N-Acetylpyrraline

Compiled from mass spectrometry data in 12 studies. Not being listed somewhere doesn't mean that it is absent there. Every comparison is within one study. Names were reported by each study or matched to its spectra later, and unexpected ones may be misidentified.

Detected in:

- urine (Homo sapiens)  2 studies
- blood plasma (Mus musculus)  2 studies
- blood serum (Mus musculus)  2 studies
- cecal contents (Mus musculus)  2 studies
- feces (Homo sapiens)  1 study
- feces (Mus musculus)  1 study
- cecum (Mus musculus with Escherichia coli)  1 study
- cecum (Mus musculus)  1 study
- colon mucosa (Mus musculus)  1 study
- stomach contents (Mus musculus)  1 study
- proximal small intestine contents (Mus musculus)  1 study
- mid small intestine contents (Mus musculus)  1 study
- distal small intestine contents (Mus musculus)  1 study
- colon contents (Mus musculus)  1 study
- blood plasma (Rattus norvegicus)  1 study
- feces (microbial community with Homo sapiens)  1 study